# Protein disulfide isomerase family A member 5 (PDIA5) in Canis lupus

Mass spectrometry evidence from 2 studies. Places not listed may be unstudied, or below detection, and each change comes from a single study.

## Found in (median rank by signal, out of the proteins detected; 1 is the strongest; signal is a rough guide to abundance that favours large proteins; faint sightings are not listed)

• endothelial colony-forming cells — rank 1300 of 7200 (1 study)
• SI-6 cells (Canis lupus familiaris with Influenza A virus) — rank 810 of 1300 (1 study)
• MDCK cells (Canis lupus familiaris with Influenza A virus) — rank 810 of 1300 (1 study)